NUP170 – Nucleoporin NUP170, Saccharomyces cerevisiae

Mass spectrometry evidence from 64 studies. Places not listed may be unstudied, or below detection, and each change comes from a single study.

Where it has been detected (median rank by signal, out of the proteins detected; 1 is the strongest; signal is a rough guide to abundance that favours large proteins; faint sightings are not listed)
  cultured cells	#1500 of 3500 (52 studies, middle half 1100 to 1800)
  meiotic cells	#1500 of 2600 (1 study)

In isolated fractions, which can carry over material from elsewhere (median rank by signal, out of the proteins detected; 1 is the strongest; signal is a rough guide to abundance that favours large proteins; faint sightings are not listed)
  cultured cells, chromatin	#230 of 4300 (2 studies, 74 to 390)
  cultured cells, ribosomes	#220 of 1900 (1 study)
  cultured cells, nucleus	#300 of 3400 (1 study)
  cultured cells, carbonate-washed membranes	#290 of 2900 (1 study)
  cultured cells, 6,000 g pellet	#380 of 4000 (1 study)
  cultured cells, vacuoles	#240 of 1200 (2 studies, 230 to 240)
  cultured cells, pellet fraction (high molecular weight complexes)	#210 of 830 (1 study)
  cultured cells, crude membranes	#450 of 3500 (1 study)
  cultured cells, insoluble fraction	#570 of 3000 (2 studies, 540 to 600)
  cultured cells, ER membranes, Rtn1 immunoisolation	#420 of 1600 (1 study)
  cultured cells, ER membranes, Elo3 immunoisolation	#560 of 2100 (1 study)
  cultured cells, vacuolar membrane	#630 of 2600 (1 study)
  cultured cells, 3,000 g pellet	#800 of 3900 (1 study)

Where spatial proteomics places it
  nuclear envelope	yeast cells

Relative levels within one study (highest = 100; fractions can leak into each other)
  fractions of cultured cells: ER membranes, Rtn1 immunoisolation 100, carbonate-washed membranes 82, crude membranes 54, whole 33
  fractions of cultured cells: 6,000 g pellet 100, 3,000 g pellet 52, 1,000 g pellet 28, 12,000 g pellet 20, down to 78,000 g pellet 1

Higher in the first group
  soluble fraction of Saccharomyces cerevisiae cultures; 42 °C for 30 min then recovery at 25 °C vs 25 °C: 2.5x (n=3)

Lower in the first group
  chromatin fraction of alpha-factor G1-arrested Saccharomyces cerevisiae cells; Zeocin vs untreated, in wild-type cells: 1.7x (n=3)
  Saccharomyces cerevisiae cells; 42 °C for 60 min vs 25 °C, Hsf1-depleted Msn2/4-deleted cells: 2.1x (n=3)
  Saccharomyces cerevisiae cells; 37 °C for 60 min vs 25 °C, Hsf1-depleted Msn2/4-deleted cells: 1.5x (n=3)
  clarified lysate of Saccharomyces cerevisiae BY4742 cells from log-phase culture; desiccated and rehydrated soluble fraction vs total lysate: 2.6x (n=3)

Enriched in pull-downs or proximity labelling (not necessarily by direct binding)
  GFP-trap pull-downs from Saccharomyces cerevisiae W303 cells; Mcm4-GFP pull-down vs untagged control, both untreated: 3.5x (n=4)
  GFP-trap pull-downs from Saccharomyces cerevisiae W303 cells; Mcm4-GFP pull-down vs untagged control, both with MMS: 3.7x (n=3)
  streptavidin pull-downs of biotinylated proteins from isolated mitochondria of Saccharomyces cerevisiae; intermembrane space APEX vs no APEX, wild type: quantified only in WT IMS-APEX (n=4)

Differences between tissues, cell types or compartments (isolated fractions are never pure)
  high-speed sedimentation fractions of cross-linked lysate of Saccharomyces cerevisiae cells expressing Myc-tagged Tpk3; pellet vs supernatant fraction, unstressed: 17x higher (n=3)
  Saccharomyces cerevisiae cells expressing Elo3 bait grown in SCD complete medium; Elo3-isolated ER membranes vs whole cell lysate: 3.3x higher (n=3)
  Saccharomyces cerevisiae cells expressing Rtn1 bait grown in SCD complete medium; Rtn1-isolated ER membranes vs whole cell lysate: 2.4x higher (n=3)

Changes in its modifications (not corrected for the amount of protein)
  T118 phosphorylation (P38181): Saccharomyces cerevisiae wild-type cells grown in synthetic dextrose complete medium; nitrogen starvation vs exponential growth, wild type: 1.9x higher (n=6)